== Probable ATP-dependent RNA helicase spindle-E (5577484) in Aedes aegypti [A0A6I8U4B3] ==

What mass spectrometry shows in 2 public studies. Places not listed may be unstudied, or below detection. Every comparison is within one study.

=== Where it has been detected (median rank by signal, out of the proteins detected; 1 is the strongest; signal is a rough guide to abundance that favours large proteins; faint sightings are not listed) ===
  testis (Aedes aegypti with Wolbachia pipientis) [#840 of 2400 (1 study)]
  Aag-2 cells (Aedes aegypti with Chikungunya virus) [#660 of 1300 (1 study)]
  Aag-2 cells [#700 of 1400 (1 study)]